**Jund – Transcription factor JunD in Mus musculus**

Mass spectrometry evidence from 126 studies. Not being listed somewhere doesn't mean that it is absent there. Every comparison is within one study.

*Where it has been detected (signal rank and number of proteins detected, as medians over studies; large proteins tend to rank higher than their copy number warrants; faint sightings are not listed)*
• hepatoma cells  #1500 of 8600 (1 study)
• T cells  #1600 of 7400 (1 study)
• pancreatic cancer organoids  #1400 of 5100 (1 study)
• cytotoxic T cells  #1700 of 6600 (5 studies, 1400 to 2600)
• subcutaneous white adipose tissue  #2100 of 6900 (2 studies)
• mIMCD-3 cells  #2000 of 5100 (2 studies, 1500 to 2500)
• NIH-3T3 cells  #2400 of 6200 (2 studies, 1800 to 3100)
• kidney medullary cells  #2000 of 4200 (1 study)
• GT1-7 cells  #2100 of 4200 (1 study)
• pluripotent stem cells  #2700 of 7000 (1 study)
• Paneth cells (Mus musculus with Salmonella enterica)  #2200 of 4600 (1 study)
• CD8+ T cells  #2700 of 6700 (11 studies, middle half 2500 to 3900)
• Paneth cells  #2300 of 4600 (1 study)
• natural killer cells  #2500 of 4600 (2 studies, 2200 to 2900)
• pancreatic cancer cells  #3200 of 7100 (1 study)
• embryonic fibroblasts  #3200 of 6900 (10 studies, middle half 2400 to 4600)
• activated B cells  #3500 of 7800 (2 studies, 3200 to 3800)
• CD4+ T cells  #3400 of 7100 (5 studies, 2000 to 5100)
• embryonic stem cells  #2900 of 4900 (3 studies, 2000 to 4700)
• colon epithelial cells  #3300 of 6200 (2 studies, 2000 to 4500)
• cerebellum  #3100 of 5500 (1 study)
• Th2 cells  #3700 of 7200 (1 study)
• Neuro-2a cells  #3700 of 7200 (2 studies, 3200 to 4200)
• Th17 cells  #3000 of 4600 (2 studies, 1700 to 4200)
• MutuDC cells  #3600 of 6400 (1 study)
• small cell lung cancer cells  #3400 of 5700 (1 study)
• fibroblasts  #4000 of 7900 (1 study)
• microglia  #3700 of 6700 (4 studies, 3200 to 5900)
• neuroblastoma tumor  #4200 of 8200 (2 studies, 2700 to 5700)
• colon  #4500 of 9400 (2 studies, 3000 to 6000)
• testis  #4600 of 9500 (2 studies, 4300 to 4900)
• LLC cells  #3500 of 5500 (1 study)
• CGR8 cells  #3700 of 6000 (1 study)
• astrocytes  #3500 of 5500 (1 study)
• iKras PDAC cells  #3400 of 5100 (1 study)
• jejunum  #4200 of 7600 (2 studies, 2600 to 5800)
• B16 cells  #3600 of 5600 (1 study)
• B cells  #4200 of 7200 (2 studies, 4100 to 4400)
• lymph node T cells  #4200 of 7000 (1 study)
• ML-1 cells  #4200 of 7000 (1 study)
• glomerulus  #4000 of 6300 (1 study)
• hepatocytes  #4300 of 7100 (2 studies)
• spleen  #4300 of 7100 (2 studies, 3500 to 5100)
• cardiac outflow tract  #4200 of 6200 (1 study)
• mast cells  #4300 of 6600 (1 study)
• BV-2 cells  #4800 of 8100 (1 study)
• spinal cord stem cell cultures  #4800 of 7700 (1 study)
• lung fibroblasts  #4600 of 7100 (1 study)
• MH22a cells  #4300 of 6300 (1 study)
• Hepa 1-6 cells  #4800 of 7800 (1 study)
• thymus  #4900 of 7900 (2 studies, 4700 to 5100)
• ovary  #5000 of 7900 (1 study)
• IMG microglial cells  #5200 of 8100 (1 study)
• visceral adipose tissue  #5600 of 8700 (1 study)
• subcutaneous adipose tissue  #5900 of 8700 (1 study)
• brain  #6400 of 9400 (1 study)
• lung  #6600 of 9700 (1 study)

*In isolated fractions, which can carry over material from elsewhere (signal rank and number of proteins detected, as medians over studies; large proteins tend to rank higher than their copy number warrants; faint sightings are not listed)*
• embryonic stem cells, mitotic chromosomes  #720 of 3100 (1 study)

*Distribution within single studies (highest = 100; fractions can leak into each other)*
• fractions of neural stem cells: nucleus 100, whole 36, cytosol 28

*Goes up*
• LPS + IL-4 stimulation vs naive [primary B cells from mouse lymph nodes, activated in culture]: 4.9x (n=3)
• activated vs naive [primary B cells from mouse lymph nodes]: 2.5x (n=3)
• LPS and IL-4 (24 h) vs naive [CD19+ B cells sorted from lymph nodes of adult C57BL/6 mice]: 2.5x (n=3)
• anti-CD40 + IL-4 (40 h) vs naive [B cells purified from lymph nodes of adult C57BL/6 mice]: 3.1x (n=3)
• anti-IgM + anti-CD40 (40 h) vs naive [B cells purified from lymph nodes of adult C57BL/6 mice]: 1.6x (n=3)
• anti-IgM + anti-CD40 + IL-4 (40 h) vs naive [B cells purified from lymph nodes of adult C57BL/6 mice]: 2.5x (n=3)
• anti-IgM + IL-4 (40 h) vs naive [B cells purified from lymph nodes of adult C57BL/6 mice]: 3x (n=3)
• Compound 27 Elovl1 inhibitor (5 days) vs vehicle [cytoplasmic fraction of bone marrow cells from INR leukemic mice co-cultured with bone marrow endothelial cells]: 1.9x (n=3)
• CD3/CD28 activation for 24 h vs non-stimulated, empty vector [primary CD4+ T cells from mice transduced with an empty vector]: 1.5x (n=4)
• CD3/CD28 activation for 48 h vs non-stimulated, empty vector [primary CD4+ T cells from mice transduced with an empty vector]: 1.6x (n=4)
• CD3/CD28 stimulation for 48 h vs not stimulated, Foxk1 knockout [CD8+ T cells from wild-type mice]: 2.6x (n=4)
• wild-type C. rodentium-attached cells (6 dpi) vs uninfected [EpCAM+ colonic epithelial cells sorted from distal colon of C57BL/6 mice]: 1.8x (n=3)
• CRM12 C. rodentium-attached cells (6 dpi) vs uninfected [EpCAM+ colonic epithelial cells sorted from distal colon of C57BL/6 mice]: 2x (n=3)
• Usp30 knockout vs wild type, both restimulated with anti-CD3 for 4.5 h plus cycloheximide [in vitro activated cytotoxic T lymphocytes from mouse, maintained in IL-2]: 2.9x (n=4)
• 48 h of epiblast-like cell induction vs untreated [mouse embryonic stem cells (E14TG2a) differentiated towards epiblast-like cells]: 1.9x (n=4)
• 72 h of epiblast-like cell induction vs untreated [mouse embryonic stem cells (E14TG2a) differentiated towards epiblast-like cells]: 1.8x (n=4)
• nephrin immunization vs PBS control [isolated glomeruli from kidneys of mice]: 2.1x (n=6)
• 6-AN/Cys@ZIF-8 (24 h) vs untreated [mouse Hepa1-6 hepatoma cells]: 2.6x (n=4)
• LPS (24 h) vs untreated, in wild type cells [immortalized adult-derived mouse microglial (IMG) cells]: 2x (n=3)
• ischemia-reperfusion injury vs sham, both on control diet [kidney of male mice]: quantified only in IRI control diet (n=3)
• ischemia-reperfusion injury vs sham, both on methionine-deprived diet [kidney of male mice]: quantified only in IRI Met-deprived (n=3)
• liver-specific Uox knockout vs control [kidney of mice with hepatocyte-specific Uox deletion and control mice]: quantified only in Uox cko (n=6)
• Slc33a1 knockout with empty vector vs Slc33a1 cDNA add-back [Slc33a1 knockout KPK mouse lung cancer cells]: 1.6x (n=3)
• 450 mOsm/l medium vs 350 mOsm/l control, both at 37 °C [quiescent primary lung fibroblasts from mice, grown to confluence in culture]: 1.3x (n=2)
• IL-4 vs untreated [cultured primary mouse mast cells]: 1.7x (n=4)
• IgE and IL-33 vs untreated [cultured primary mouse mast cells]: 1.5x (n=4)
• IL-4 and IL-33 vs untreated [cultured primary mouse mast cells]: 1.7x (n=4)
• valinomycin with oleic acid vs valinomycin alone [mouse NIH-3T3 fibroblasts]: quantified only in Valinomycin + oleic acid (n=3)
• cerulein-induced acute pancreatitis vs sham [pancreas of mice]: 1.7x (n=6)
• Pkp2 conditional knockout vs control [right ventricle of mice]: 1.7x (n=5)
• 4 weeks vs 1 week of age [spleen of C57BL/6J mice]: 1.8x (n=10)
• IL-1β and IL-23 (psoriatic) vs IL-7 alone (homeostatic) [in vitro-expanded IL-17-producing γδ T cells from mouse lymph nodes]: 1.6x (n=12)

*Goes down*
• FOXK1 overexpression vs empty vector, both activated with CD3/CD28 for 48 h [primary CD4+ T cells from mice transduced with a Foxk1 vector vs primary CD4+ T cells from mice transduced with an empty vector]: 1.8x (n=4)
• NMDA-induced chemical LTD vs untreated [primary cortical neurons cultured from E16.5 C57BL/6 mouse embryos]: 1.5x (n=4)
• Slc6a6 (TauT) knockout vs wild type [Lin-negative leukemia stem cells sorted from spleens of leukemic mice]: 1.6x (n=5)
• 32 °C vs 37 °C, both in 350 mOsm/l medium [quiescent primary lung fibroblasts from mice, grown to confluence in culture]: 1.6x (n=2)
• osmotic stress (sucrose 450 mosm/L, 24 h) vs control medium, both Bpgm knockdown [mouse embryonic fibroblast (MEF) cells]: 1.8x (n=5)

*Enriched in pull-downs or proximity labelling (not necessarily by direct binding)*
• FLAG-C18ORF25 pull-down vs FLAG-GFP alone, basal state [anti-FLAG pull-downs from mouse C2C12 myotubes expressing FLAG-C18ORF25 vs anti-FLAG pull-downs from mouse C2C12 myotubes expressing FLAG-GFP]: 8.5x (n=4)
• MECP2 BioID pull-down vs luciferase BioID control [BioID streptavidin pull-downs from cultured mouse cortical neurons]: 2.8x (n=3)
• flow-sorted mitotic chromosomes vs mitotic lysate pellet [mitotic lysate pellet of metaphase-arrested mouse E14Tg2a embryonic stem cells]: 5.2x (n=3)
• PSD95 intrabody-TurboID vs control TurboID, AppNL-G-F mice, 6 months [biotinylated proteins captured from hippocampal CA1 pyramidal neurons of mice]: 2.6x (n=4)
• MCM2-TurboID pull-down vs control [streptavidin pull-downs of biotinylated proteins from S-phase synchronized mouse NIH3T3 cells]: quantified only in MCM2 (n=2)
• POLE3-TurboID pull-down vs control [streptavidin pull-downs of biotinylated proteins from S-phase synchronized mouse NIH3T3 cells]: quantified only in POLE3 (n=2)
• POLE4-TurboID pull-down vs control [streptavidin pull-downs of biotinylated proteins from S-phase synchronized mouse NIH3T3 cells]: quantified only in POLE4 (n=2)
• Advillin-Cre TurboID vs Cre-negative control, both given biotin water [streptavidin pull-downs from plantar paw skin of adult mice fed biotin water]: 2.5x (n=9)
• double-stranded ISD vs single-stranded ISD DNA [nucleic acid affinity pull-downs from lysates of mouse RAW 264.7 macrophages]: 3.5x (n=4)

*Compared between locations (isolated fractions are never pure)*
• kidney vs liver, ZT4 [Mus musculus nuclear extract]: 1.5x lower (n=3)
• nucleus vs whole cell input [mouse neural stem cells]: 2.7x higher (n=4)
• nucleus vs cytosol [mouse neural stem cells]: 3.3x higher (n=4)

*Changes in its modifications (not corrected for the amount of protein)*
• S100 phosphorylation (P15066): BCNU and auranofin (2 h) vs untreated, both without insulin [3T3-L1 adipocytes differentiated in culture from fibroblasts]: 3.3x higher (n=4)
• S100 phosphorylation (P15066): JAK2 V617F vs wild-type JAK2, both untreated [mouse Ba/F3 pro-B cells expressing JAK2]: 1.8x lower (n=4)
• S100 phosphorylation (P15066): EPO vs untreated, wild-type JAK2 [mouse Ba/F3 pro-B cells expressing JAK2]: 2.1x higher (n=4)
• S100 phosphorylation (P15066): ruxolitinib and EPO vs EPO alone, wild-type JAK2 [mouse Ba/F3 pro-B cells expressing JAK2]: 2.4x lower (n=4)
• S100 phosphorylation (P15066): Ybx1 shRNA knockdown vs non-targeting shRNA [mouse Ba/F3 pro-B cells expressing JAK2 V617F]: 1.7x lower (n=4)
• S100 phosphorylation (P15066): HBSS starvation (1 h) vs fed DMEM, in ULK1-re-expressing cells [ULK1/ULK2 double knockout mouse embryonic fibroblasts]: 2.5x lower (n=5)
• S100 phosphorylation (P15066): 32 °C vs 37 °C, both in 350 mOsm/l medium [quiescent primary lung fibroblasts from mice, grown to confluence in culture]: 2.6x lower (n=2)
• S249 phosphorylation (P15066): EPO vs untreated, wild-type JAK2 [mouse Ba/F3 pro-B cells expressing JAK2]: 1.6x lower (n=4)
• S249 phosphorylation (P15066): ruxolitinib and EPO vs EPO alone, wild-type JAK2 [mouse Ba/F3 pro-B cells expressing JAK2]: 1.6x higher (n=4)
• S249 phosphorylation (P15066): 72 h of epiblast-like cell induction vs untreated [mouse embryonic stem cells (E14TG2a) differentiated towards epiblast-like cells]: 4.7x higher (n=4)
• S249 phosphorylation (P15066): 4OHT induction of cRAF-ErT2 (2 h) vs non-induced, both with DMSO [Erk1-knockout, Erk2-null mouse embryonic stem cells expressing analogue-sensitive Erk2 Q103A and inducible cRAF-ErT2]: 1.3x higher (n=3)
• S249 and/or S253 phosphorylation (P15066): p38a deletion (4-hydroxytamoxifen) vs ethanol vehicle [mouse mammary tumour cells with a conditional p38a (Mapk14) allele, SILAC-labelled cultures, phosphopeptide-enriched]: 1.5x higher (n=7)
• S253 phosphorylation (P15066): EPO vs untreated, wild-type JAK2 [mouse Ba/F3 pro-B cells expressing JAK2]: 1.6x lower (n=4)
• S253 phosphorylation (P15066): ruxolitinib and EPO vs EPO alone, wild-type JAK2 [mouse Ba/F3 pro-B cells expressing JAK2]: 1.6x higher (n=4)
• S253 phosphorylation (P15066): 72 h of epiblast-like cell induction vs untreated [mouse embryonic stem cells (E14TG2a) differentiated towards epiblast-like cells]: 4.4x higher (n=4)
• S253 phosphorylation (P15066): 4OHT induction of cRAF-ErT2 (2 h) vs non-induced, both with DMSO [Erk1-knockout, Erk2-null mouse embryonic stem cells expressing analogue-sensitive Erk2 Q103A and inducible cRAF-ErT2]: 1.4x higher (n=3)
• S90 phosphorylation (P15066): insulin (100 nM, 10 min) vs no insulin, in TNF-treated cells [mouse 3T3-L1 adipocytes differentiated in culture]: 6.4x higher (n=4)
• S90 phosphorylation (P15066): insulin (100 nM, 10 min) vs no insulin, in MPQ-treated cells [mouse 3T3-L1 adipocytes differentiated in culture]: 7.2x higher (n=4)
• S90 phosphorylation (P15066): chronic insulin vs untreated, both insulin-stimulated [mouse 3T3-L1 adipocytes differentiated in culture]: 1.9x lower (n=4)
• S90 phosphorylation (P15066): HBSS starvation (1 h) vs fed DMEM, in ULK1-re-expressing cells [ULK1/ULK2 double knockout mouse embryonic fibroblasts]: 2.5x lower (n=5)